# eno, Enolase, Citrobacter rodentium

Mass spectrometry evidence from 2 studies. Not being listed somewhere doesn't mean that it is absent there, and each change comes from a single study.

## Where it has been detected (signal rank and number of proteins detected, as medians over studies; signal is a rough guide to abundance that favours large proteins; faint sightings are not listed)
- colon epithelium (Mus musculus with Citrobacter rodentium): #1600 of 6300 (1 study)

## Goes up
- wild-type C. rodentium-attached cells (6 dpi) vs uninfected — EpCAM+ colonic epithelial cells sorted from distal colon of C57BL/6 mice — 18-fold (n=3)
- CRM12 C. rodentium-attached cells (6 dpi) vs uninfected — EpCAM+ colonic epithelial cells sorted from distal colon of C57BL/6 mice — 5.5-fold (n=3)
- C. rodentium-attached vs non-attached cells, wild-type infection at 6 dpi — EpCAM+ colonic epithelial cells sorted from distal colon of C57BL/6 mice — 9.9-fold (n=3)
- C. rodentium-attached vs non-attached cells, CRM12 infection at 6 dpi — EpCAM+ colonic epithelial cells sorted from distal colon of C57BL/6 mice — 3.7-fold (n=3)